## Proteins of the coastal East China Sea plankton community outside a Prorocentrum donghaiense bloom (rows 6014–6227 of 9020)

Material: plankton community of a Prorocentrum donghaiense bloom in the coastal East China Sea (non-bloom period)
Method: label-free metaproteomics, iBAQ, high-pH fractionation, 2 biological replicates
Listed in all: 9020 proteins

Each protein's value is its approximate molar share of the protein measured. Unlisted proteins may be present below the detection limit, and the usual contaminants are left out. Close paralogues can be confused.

rank,id,name,organism,share (ppm),found_in
6014,Unigene83546_All,1-334 79 1080 unknown,Medicago truncatula,5.5,2/2
6015,Unigene525423_All,1-111 77 409 hypothetical protein AURANDRAFT_28438,Aureococcus anophagefferens,5.5,1/2
6016,Unigene125403_All,1-142 18 443 hypothetical protein OsI_31924,Oryza sativa,5.5,1/2
6017,Unigene85157_All,1-232 71 766 eukaryotic initiation factor 4E,Pfiesteria piscicida,5.5,1/2
6018,Unigene21108_All,1-603 141 1949 frigida-LIKE protein,Medicago truncatula,5.5,2/2
6019,CL9347.Contig27_All,1-233 70 768 60S ribosomal proteins L8 and L2/40S ribosomal protein S15 fusion protein,Oxyrrhis marina,5.5,1/2
6020,CL3362.Contig6_All,1-348 257 1300 hypothetical protein CHLNCDRAFT_58892,Chlorella variabilis,5.5,2/2
6021,Unigene39761_All,"1-462 36 1421 class II fructose-1,6-bisphosphate aldolase",Lingulodinium polyedrum,5.5,2/2
6022,Unigene23148_All,,,5.5,2/2
6023,Unigene162557_All,"1-276 71 898 purine nucleoside phosphorylase I, inosine and guanosine-specific",Phytophthora parasitica,5.5,2/2
6024,Unigene64048_All,1-490 383 1852 hypothetical protein OsJ_14553,Oryza sativa,5.5,2/2
6025,CL67484.Contig15_All,1-342 240 1265 unknown,Symbiodinium sp. C3,5.5,2/2
6026,CL55185.Contig1_All,,,5.5,2/2
6027,Unigene61000_All,1-268 24 827 30S ribosomal protein S1,Ectocarpus siliculosus,5.5,1/2
6028,CL4334.Contig1_All,1-204 6 617 light-harvesting Chl a protein 9,Guillardia theta,5.5,2/2
6029,CL18257.Contig2_All,1-240 197 916 hypothetical protein AURANDRAFT_61516,Aureococcus anophagefferens,5.5,2/2
6030,CL32952.Contig4_All,1-282 102 947 predicted protein,Thalassiosira pseudonana,5.5,2/2
6031,Unigene143055_All,1-243 245 973 PREDICTED: putative carboxymethylenebutenolidase-like,Cucumis sativus,5.5,2/2
6032,Unigene57651_All,1-265 68 862 predicted protein,Micromonas pusilla,5.5,2/2
6033,CL44810.Contig1_All,1-366 408 1505 hypothetical protein AURANDRAFT_61551,Aureococcus anophagefferens,5.5,2/2
6034,CL57700.Contig3_All,1-301 190 1092 leucine-rich repeat-containing protein,Nannochloropsis gaditana,5.5,1/2
6035,Unigene193331_All,,,5.5,2/2
6036,Unigene426249_All,,Brassica napus,5.5,2/2
6037,CL28976.Contig3_All,1-145 2 436 hypothetical protein GUITHDRAFT_119564,Guillardia theta,5.5,2/2
6038,Unigene434517_All,1-296 15 902 predicted protein,Bathycoccus prasinos,5.5,2/2
6039,Unigene26200_All,1-337 65 1075 hypothetical protein COCSUDRAFT_28806,Coccomyxa subellipsoidea,5.5,2/2
6040,CL68709.Contig12_All,1-427 26 1306 ATP-dependent RNA helicase uap56,Phytophthora parasitica,5.5,2/2
6041,Unigene345716_All,1-137 2 412 PREDICTED: LOW QUALITY PROTEIN: uncharacterized protein LOC104417196,Eucalyptus grandis,5.5,2/2
6042,Unigene168045_All,"1-182 3 548 mitochondrial malate dehydrogenase (NAD)-like protein 1, partial",Karlodinium veneficum,5.5,2/2
6043,CL12244.Contig1_All,1-264 2 793 hypothetical protein THAOC_32006,Thalassiosira oceanica,5.5,1/2
6044,CL56383.Contig3_All,1-252 10 765 unnamed protein product,Coffea canephora,5.5,1/2
6045,Unigene59847_All,1-644 91 2022 predicted protein,Hordeum vulgare,5.5,2/2
6046,Unigene175142_All,1-221 77 739 eukaryotic initiation factor 4E,Pfiesteria piscicida,5.5,2/2
6047,Unigene43368_All,1-498 19 1512 conserved hypothetical protein,Albugo laibachii,5.5,2/2
6048,Os02g0795900,1-145 77 511 DEAD-box ATP-dependent RNA helicase 1,Oryza sativa,5.5,1/2
6049,Unigene158041_All,"1-568 108 1811 hypothetical protein, variant",Aphanomyces invadans,5.5,2/2
6050,CL15874.Contig1_All,1-195 9 593 hypothetical protein GUITHDRAFT_86592,Guillardia theta,5.5,1/2
6051,CL53322.Contig2_All,1-267 122 922 reductase with NAD or NADP as acceptor,Phaeodactylum tricornutum,5.5,2/2
6052,Unigene81914_All,1-405 104 1318 hypothetical protein EMIHUDRAFT_230887,Emiliania huxleyi,5.5,2/2
6053,Unigene22565_All,"1-337 223 1233 dTDP-glucose 4,6-dehydratase",Emiliania huxleyi,5.4,2/2
6054,CL24985.Contig1_All,1-440 64 1383 elongation translation factor 1 alpha,Cyanophora paradoxa,5.4,2/2
6055,CL66242.Contig2_All,,,5.4,1/2
6056,Unigene177192_All,"1-358 26 1099 gdp-d-mannose 4,6-dehydratase",Thalassiosira pseudonana,5.4,2/2
6057,Unigene460157_All,"1-307 78 998 Translation initiation factor eIF2, subunit alpha",Chondrus crispus,5.4,2/2
6058,CL3833.Contig4_All,1-164 315 806 flavodoxin IsiB,Coccomyxa subellipsoidea,5.4,2/2
6059,Unigene78995_All,"1-357 3 1073 succinate dehydrogenase, putative",Bathycoccus prasinos,5.4,1/2
6060,CL33811.Contig3_All,1-517 324 1874 hypothetical protein EMIHUDRAFT_455965,Emiliania huxleyi,5.4,2/2
6061,CL66926.Contig3_All,1-274 358 1179 hypothetical protein EMIHUDRAFT_252630,Emiliania huxleyi,5.4,1/2
6062,CL17537.Contig5_All,1-391 123 1295 predicted protein,Chlamydomonas reinhardtii,5.4,2/2
6063,CL28053.Contig1_All,1-348 618 1661 malonyl-CoA:ACP transacylase,Coccomyxa subellipsoidea,5.4,2/2
6064,Unigene107401_All,1-294 110 991 predicted protein,Phaeodactylum tricornutum,5.4,1/2
6065,CL5165.Contig2_All,1-549 167 1813 hypothetical protein EMIHUDRAFT_108051,Emiliania huxleyi,5.4,2/2
6066,Unigene280024_All,1-94 1 282 putative histone H2B,Emiliania huxleyi,5.4,1/2
6067,Unigene98765_All,"1-597 66 1856 V-type ATPase, A subunit",Aphanomyces invadans,5.4,2/2
6068,CL38148.Contig1_All,1-207 200 820 predicted protein,Physcomitrella patens,5.4,1/2
6069,CL43356.Contig1_All,1-535 22 1626 hypothetical protein PHYSODRAFT_566801,Phytophthora sojae,5.4,1/2
6070,CL54523.Contig4_All,"1-78 2 235 light-harvesting protein, partial",Symbiodinium sp. C3,5.4,1/2
6071,Unigene70770_All,1-757 111 2381 PREDICTED: myosin-10-like isoform X2,Brachypodium distachyon,5.4,2/2
6072,CL65438.Contig1_All,,,5.4,1/2
6073,CL23560.Contig1_All,1-568 78 1781 OJ1717_A09.34 gene product (ISS),Ostreococcus tauri,5.4,2/2
6074,Unigene527835_All,1-451 128 1480 unnamed protein product,Blastocystis hominis,5.4,2/2
6075,CL1141.Contig2_All,1-329 1343 2329 Branched chain alpha-keto acid dehydrogenase E1 beta subunit,Ectocarpus siliculosus,5.4,2/2
6076,CL42912.Contig3_All,1-203 8 616 predicted protein,Micromonas pusilla,5.4,2/2
6077,CL22659.Contig2_All,,,5.4,2/2
6078,CL28303.Contig1_All,1-210 102 731 hypothetical protein EMIHUDRAFT_226312,Emiliania huxleyi,5.4,2/2
6079,CL26968.Contig1_All,1-220 55 714 --- >CL26968.Contig2_All,,5.4,2/2
6080,Unigene23918_All,1-340 1142 2161 malate-quinone oxidoreductase,Karenia brevis,5.4,2/2
6081,CL36599.Contig1_All,1-297 131 1021 DnaJ homolog subfamily C member 25,Morus notabilis,5.3,1/2
6082,Unigene82818_All,1-420 309 1568 hypothetical protein AURANDRAFT_59565,Aureococcus anophagefferens,5.3,2/2
6083,Unigene144693_All,,Symbiodinium sp. C3,5.3,1/2
6084,Unigene417202_All,1-333 74 1072 geranylgeranyl pyrophosphate synthase,Nannochloropsis gaditana,5.3,2/2
6085,Unigene95_All,1-281 94 936 light-harvesting polyprotein precursor,Amphidinium carterae,5.3,2/2
6086,CL27615.Contig6_All,1-378 179 1312 hypothetical protein PHYSODRAFT_474645,Phytophthora sojae,5.3,2/2
6087,Unigene103705_All,1-250 94 843 14-3-3-like protein,Ectocarpus siliculosus,5.3,1/2
6088,Unigene402081_All,1-74 38 259 phycoerythrin alpha-subunit 1-1,Rhodomonas minuta,5.3,2/2
6089,Unigene98884_All,1-256 283 1050 conserved unknown protein,Ectocarpus siliculosus,5.3,2/2
6090,CL42845.Contig2_All,1-169 301 807 predicted protein,Ostreococcus lucimarinus,5.3,2/2
6091,CL65767.Contig1_All,1-162 42 527 predicted protein,Phaeodactylum tricornutum,5.3,1/2
6092,Unigene365269_All,1-291 58 930 predicted protein,Physcomitrella patens,5.3,2/2
6093,CL5908.Contig2_All,1-145 38 472 hypothetical protein VOLCADRAFT_84644,Volvox carteri,5.3,2/2
6094,Unigene441021_All,,,5.3,2/2
6095,Unigene5066_All,"1-110 91 420 hypothetical protein THAOC_05545, partial",Thalassiosira oceanica,5.3,1/2
6096,CL5511.Contig2_All,1-354 212 1273 cysteine synthase,Thalassiosira pseudonana,5.3,2/2
6097,Unigene29004_All,ADP-ribosylation factor 1,Solanum tuberosum,5.3,2/2
6098,CL20545.Contig4_All,1-784 98 2449 Isopentenyl-diphosphate delta-isomerase type 1 fused to squalene synthase,Ectocarpus siliculosus,5.3,2/2
6099,Unigene3191_All,"1-285 177 1031 hypothetical protein EMIHUDRAFT_42351, partial",Emiliania huxleyi,5.3,2/2
6100,Unigene5821_All,1-235 179 883 hypothetical protein AURANDRAFT_64574,Aureococcus anophagefferens,5.3,1/2
6101,CL65622.Contig3_All,1-63 1 189 oxygen-evolving enhancer protein 1 of photosystem II,Emiliania huxleyi,5.3,2/2
6102,Unigene145976_All,"1-272 20 835 chlorophyll a/b-binding protein CP29, chloroplast precursor",Micromonas sp. RCC299,5.3,2/2
6103,CL680.Contig1_All,1-301 335 1237 predicted protein,Micromonas sp. RCC299,5.3,2/2
6104,Unigene820_All,1-303 104 1012 chloroplast cytochrome f,Heterocapsa triquetra,5.3,1/2
6105,CL15401.Contig2_All,1-172 76 591 beta-hydroxyacyl-acp dehydratase precursor,Nannochloropsis gaditana,5.3,1/2
6106,Unigene61805_All,1-455 387 1751 hypothetical protein AURANDRAFT_64299,Aureococcus anophagefferens,5.3,2/2
6107,Unigene138448_All,1-551 92 1744 predicted protein,Physcomitrella patens,5.3,2/2
6108,Unigene118631_All,1-851 203 2755 predicted protein,Physcomitrella patens,5.3,2/2
6109,CL1521.Contig21_All,1-374 90 1211 predicted protein,Hordeum vulgare,5.3,1/2
6110,Unigene99463_All,,Brassica napus,5.3,2/2
6111,CL2861.Contig1_All,1-454 117 1478 predicted protein,Micromonas sp. RCC299,5.3,2/2
6112,CL9905.Contig3_All,1-567 307 2007 hypothetical protein AURANDRAFT_59818,Aureococcus anophagefferens,5.3,2/2
6113,CL43683.Contig1_All,1-252 251 1006 predicted protein,Phaeodactylum tricornutum,5.2,2/2
6114,Unigene162276_All,1-374 90 1211 protein phosphatase 2C,Chlamydomonas reinhardtii,5.2,2/2
6115,Unigene65925_All,1-574 83 1804 hypothetical protein AURANDRAFT_61097,Aureococcus anophagefferens,5.2,2/2
6116,Unigene4768_All,1-208 3 626 hypothetical protein GUITHDRAFT_86592,Guillardia theta,5.2,1/2
6117,Unigene4132_All,1-320 368 1327 hypothetical protein EMIHUDRAFT_207027,Emiliania huxleyi,5.2,1/2
6118,Unigene168634_All,1-357 57 1127 Glutamate ammonia ligase,Ectocarpus siliculosus,5.2,2/2
6119,Unigene23638_All,1-203 34 642 conserved unknown protein,Ectocarpus siliculosus,5.2,1/2
6120,Unigene563269_All,1-159 1 477 hypothetical protein THAOC_16668,Thalassiosira oceanica,5.2,2/2
6121,Unigene45854_All,1-243 374 1102 hypothetical protein AURANDRAFT_63137,Aureococcus anophagefferens,5.2,2/2
6122,CL63688.Contig2_All,1-437 175 1485 conserved unknown protein,Ectocarpus siliculosus,5.2,2/2
6123,Unigene178676_All,"1-254 1 762 translation elongation factor EFG, chloroplastic",Guillardia theta,5.2,1/2
6124,CL58946.Contig1_All,"1-1054 87 3248 calcium-translocating P-type ATPase, PMCA-type",Phytophthora parasitica,5.2,2/2
6125,CL59321.Contig1_All,1-397 94 1284 conserved hypothetical protein,Karlodinium veneficum,5.2,2/2
6126,CL65470.Contig1_All,1-256 23 790 predicted protein,Thalassiosira pseudonana,5.2,2/2
6127,CL400.Contig11_All,1-360 281 1360 chloroplast peridinin-chlorophyll a-binding protein precursor,Alexandrium tamarense,5.2,2/2
6128,CL58359.Contig2_All,1-290 80 949 predicted protein,Micromonas pusilla,5.2,2/2
6129,Unigene119726_All,1-556 86 1753 hypothetical protein AURANDRAFT_64729,Aureococcus anophagefferens,5.2,2/2
6130,CL15479.Contig1_All,1-187 70 630 peptidyl-prolyl cis-trans isomerase,Thalassiosira pseudonana,5.2,2/2
6131,CL26318.Contig1_All,"1-476 124 1551 Pyruvate kinase, cytosolic isozyme",Glycine max,5.2,2/2
6132,Unigene97084_All,,,5.2,2/2
6133,CL15091.Contig2_All,1-710 189 2318 hypothetical protein GUITHDRAFT_166049,Guillardia theta,5.2,2/2
6134,CL16756.Contig1_All,1-256 54 821 40S ribosomal protein S4e,Galdieria sulphuraria,5.1,2/2
6135,Unigene117034_All,1-366 81 1178 heat shock protein 70,Prorocentrum minimum,5.1,2/2
6136,Unigene46308_All,1-192 9 584 unnamed protein product,Blastocystis hominis,5.1,2/2
6137,CL30918.Contig2_All,1-226 512 1189 hypothetical protein EMIHUDRAFT_101082,Emiliania huxleyi,5.1,2/2
6138,Unigene118360_All,1-216 92 739 60S ribosomal protein L10a,Coccomyxa subellipsoidea,5.1,1/2
6139,Unigene165667_All,1-388 2 1165 hypothetical protein PHYSODRAFT_350484,Phytophthora sojae,5.1,2/2
6140,Unigene23669_All,1-277 289 1119 PREDICTED: CBL-interacting serine/threonine-protein kinase 5-like,Solanum lycopersicum,5.1,2/2
6141,Unigene29421_All,1-322 117 1082 NAD-dependent malate dehydrogenase,Emiliania huxleyi,5.1,1/2
6142,Unigene178815_All,1-504 135 1646 hypothetical protein EMIHUDRAFT_461965,Emiliania huxleyi,5.1,2/2
6143,Unigene276366_All,1-350 7 1056 PSII CP47 apoprotein,Heterocapsa triquetra,5.1,2/2
6144,CL14187.Contig2_All,1-754 26 2287 mitochondrial lon protease-like protein 2,Karlodinium veneficum,5.1,2/2
6145,Unigene181189_All,1-203 91 699 NAD(P)-binding protein,Coccomyxa subellipsoidea,5.1,1/2
6146,Unigene42259_All,1-560 381 2060 hypothetical protein EMIHUDRAFT_461217,Emiliania huxleyi,5.1,2/2
6147,CL7618.Contig14_All,1-1257 1178 4948 hypothetical protein PHYSODRAFT_350735,Phytophthora sojae,5.1,2/2
6148,Unigene134975_All,,,5.1,1/2
6149,CL48859.Contig2_All,1-473 469 1887 hypothetical protein THAOC_37584,Thalassiosira oceanica,5.1,2/2
6150,Unigene178383_All,1-527 121 1701 Ca2+:Cation antiporter family,Micromonas pusilla,5.1,1/2
6151,CL2972.Contig3_All,1-156 259 726 cytochrome c550 (chloroplast),Chrysochromulina sp. CCMP291,5.1,1/2
6152,Unigene82454_All,1-320 91 1050 hypothetical protein EMIHUDRAFT_471518,Emiliania huxleyi,5.1,2/2
6153,CL2019.Contig11_All,1-1248 95 3838 PREDICTED: splicing factor 3B subunit 1,Musa acuminata,5.1,2/2
6154,Unigene124023_All,1-222 262 927 protochlorophyllide reductase,Galdieria sulphuraria,5.1,2/2
6155,CL22117.Contig2_All,1-215 33 677 chloroplast adenylate kinase,Heterocapsa triquetra,5.1,2/2
6156,Unigene125993_All,1-144 46 477 Calycin-like,Ostreococcus tauri,5.1,2/2
6157,CL12096.Contig1_All,1-197 343 933 hypothetical protein EMIHUDRAFT_251416,Emiliania huxleyi,5.1,1/2
6158,Unigene117840_All,1-140 1 420 predicted protein,Thalassiosira pseudonana,5.1,1/2
6159,CL1206.Contig1_All,"1-127 11 391 small subunit ribosomal protein S16e, cytoplasmic",Guillardia theta,5.1,1/2
6160,CL62324.Contig2_All,1-148 318 761 unnamed protein product,Albugo candida,5.1,1/2
6161,Unigene399200_All,,,5.1,2/2
6162,Unigene104814_All,1-266 2 799 hypothetical protein EMIHUDRAFT_213651,Emiliania huxleyi,5.1,2/2
6163,CL3705.Contig3_All,1-246 90 827 cyclophilin,Karlodinium veneficum,5.1,2/2
6164,CL2435.Contig1_All,1-604 222 2033 Prefoldin,Ostreococcus tauri,5.1,2/2
6165,Unigene143096_All,,,5.1,1/2
6166,CL29943.Contig4_All,1-213 1224 1862 expressed protein,Aureococcus anophagefferens,5.1,2/2
6167,Unigene184387_All,,,5.1,2/2
6168,CL10152.Contig2_All,1-639 153 2069 hypothetical protein H310_00544,Aphanomyces invadans,5.1,2/2
6169,CL28006.Contig3_All,1-983 30 2978 PREDICTED: neutral alpha-glucosidase AB-like,Glycine max,5.1,2/2
6170,CL39168.Contig2_All,1-499 58 1554 hypothetical protein THAOC_07575,Thalassiosira oceanica,5.1,1/2
6171,Unigene178730_All,1-522 63 1628 hypothetical protein AURANDRAFT_22180,Aureococcus anophagefferens,5,2/2
6172,Unigene45859_All,1-208 467 1090 hypothetical protein EMIHUDRAFT_207885,Emiliania huxleyi,5,2/2
6173,Unigene160263_All,1-335 101 1105 hypothetical protein EUTSA_v10025130mg,Eutrema salsugineum,5,1/2
6174,Unigene50978_All,1-151 156 608 ubiquitin extension protein 3,Phaeodactylum tricornutum,5,1/2
6175,Unigene62125_All,1-399 129 1325 isovaleryl- dehydrogenase,Nannochloropsis gaditana,5,2/2
6176,Unigene40497_All,1-1168 631 4134 hypothetical protein SPRG_01790,Saprolegnia parasitica,5,2/2
6177,CL62665.Contig1_All,1-385 84 1238 hypothetical protein SPRG_02606,Saprolegnia parasitica,5,2/2
6178,CL878.Contig2_All,1-578 457 2190 ABC transporter,Thalassiosira pseudonana,5,1/2
6179,Unigene181994_All,"1-189 295 861 hypothetical protein AURANDRAFT_13525, partial",Aureococcus anophagefferens,5,2/2
6180,Unigene68403_All,1-242 478 1203 formin 2A,Physcomitrella patens,5,1/2
6181,Unigene100907_All,,Brassica napus,5,1/2
6182,Unigene39602_All,1-475 128 1552 unnamed protein product,Blastocystis hominis,5,2/2
6183,CL30921.Contig1_All,1-77 74 304 major basic nuclear protein,Prorocentrum minimum,5,1/2
6184,CL29110.Contig3_All,1-483 212 1660 predicted protein,Micromonas sp. RCC299,5,1/2
6185,Unigene4639_All,,,5,2/2
6186,Unigene158477_All,1-296 15 902 mitochondrial 2-oxoglutarate/malate translocator,Karlodinium veneficum,5,2/2
6187,Unigene101586_All,1-130 50 439 hypothetical protein AURANDRAFT_24204,Aureococcus anophagefferens,5,2/2
6188,CL34649.Contig1_All,1-538 71 1684 hypothetical protein THAOC_21471,Thalassiosira oceanica,5,2/2
6189,Unigene119923_All,1-403 43 1251 PREDICTED: BTB/POZ and MATH domain-containing protein 1-like isoform X1,Musa acuminata,5,1/2
6190,CL10051.Contig4_All,1-528 1265 2848 hypothetical protein PHYSODRAFT_314340,Phytophthora sojae,5,2/2
6191,Unigene43647_All,"50S ribosomal protein L5, chloroplastic (chloroplast)",Heterosigma akashiwo,5,1/2
6192,Unigene20466_All,1-201 26 628 peridinin-chl a protein,Heterocapsa pygmaea,5,2/2
6193,Unigene426623_All,1-139 15 431 PREDICTED: 40S ribosomal protein S24-1-like,Phoenix dactylifera,5,1/2
6194,Unigene9759_All,,,5,1/2
6195,Unigene142263_All,1-169 298 804 hypothetical protein EMIHUDRAFT_103589,Emiliania huxleyi,5,1/2
6196,CL16336.Contig1_All,,,5,2/2
6197,Unigene129846_All,1-119 168 524 PREDICTED: dnaJ protein isoform X1,Zea mays,5,2/2
6198,Unigene177959_All,1-475 71 1495 Dihydrolipoyl dehydrogenase 1,Morus notabilis,5,2/2
6199,CL55359.Contig2_All,"1-607 271 2091 hypothetical protein EMIHUDRAFT_241129, partial",Emiliania huxleyi,5,2/2
6200,CL52101.Contig1_All,1-286 54 911 hypothetical protein PPTG_16515,Phytophthora parasitica,5,2/2
6201,CL16458.Contig2_All,1-1776 1 5328 Dynein heavy chain family dynein heavy chain,Ectocarpus siliculosus,5,2/2
6202,Unigene82585_All,1-241 20 742 eukaryotic translation initiation factor 6,Nannochloropsis gaditana,5,2/2
6203,Unigene70406_All,,,5,2/2
6204,Unigene151231_All,,,5,1/2
6205,Unigene85120_All,1-265 650 1444 hypothetical protein EMIHUDRAFT_225247,Emiliania huxleyi,5,2/2
6206,CL50657.Contig2_All,1-381 44 1186 hypothetical protein GUITHDRAFT_118856,Guillardia theta,5,2/2
6207,Unigene27716_All,1-83 82 330 NADH dehydrogenase (ubiquinone),Ectocarpus siliculosus,5,1/2
6208,CL44363.Contig2_All,1-858 142 2715 PREDICTED: importin subunit beta-1-like,Nicotiana sylvestris,5,2/2
6209,CL67248.Contig1_All,"1-323 40 1008 light-harvesting protein, partial",Symbiodinium sp. C3,5,2/2
6210,Unigene24665_All,"1-106 52 369 hypothetical protein EMIHUDRAFT_59117, partial",Emiliania huxleyi,5,1/2
6211,CL14050.Contig2_All,1-321 82 1044 myosin-like protein,Phytophthora infestans,5,2/2
6212,CL57230.Contig1_All,1-467 217 1617 unnamed protein product,Albugo candida,5,2/2
6213,CL3052.Contig4_All,1-667 152 2152 Nucleolar GTP-binding protein 2,Auxenochlorella protothecoides,5,2/2
6214,Unigene26517_All,1-150 70 519 hypothetical protein,Alexandrium catenella,5,1/2
6215,PLGG1,"1-406 274 1491 Plastidal glycolate/glycerate translocator 1, chloroplastic",Arabidopsis thaliana,5,2/2
6216,CL6170.Contig1_All,1-382 185 1330 PAF1 complex protein,Galdieria sulphuraria,5,2/2
6217,Unigene88024_All,1-228 34 717 hypothetical protein THAOC_07034,Thalassiosira oceanica,4.9,1/2
6218,Unigene290416_All,1-671 82 2094 molecular chaperone DnaK,Galdieria sulphuraria,4.9,2/2
6219,Unigene60154_All,1-1026 180 3257 hypothetical protein GUITHDRAFT_106335,Guillardia theta,4.9,2/2
6220,Unigene109446_All,1-130 5 394 peridinin chlorophyll-a binding protein apoprotein precursor,Symbiodinium sp. RKT-203,4.9,1/2
6221,CL1366.Contig1_All,1-878 55 2688 v-type h-atpase,Thalassiosira pseudonana,4.9,2/2
6222,Unigene84904_All,1-328 84 1067 Hypothetical leucine rich repeat protein,Ectocarpus siliculosus,4.9,1/2
6223,Unigene96533_All,1-416 43 1290 hypothetical protein SORBIDRAFT_10g022570,Sorghum bicolor,4.9,2/2
6224,CL65187.Contig1_All,1-256 3 770 mitochondrial ubiquinol cytochrome c reductase reiske Fe-S,Karlodinium veneficum,4.9,2/2
6225,CL8194.Contig1_All,1-448 84 1427 p25-alpha-domain-containing protein,Coccomyxa subellipsoidea,4.9,1/2
6226,CL11356.Contig3_All,1-68 47 250 hypothetical protein THAOC_34557,Thalassiosira oceanica,4.9,1/2
6227,Unigene104148_All,1-392 4 1179 hypothetical protein GUITHDRAFT_119564,Guillardia theta,4.9,2/2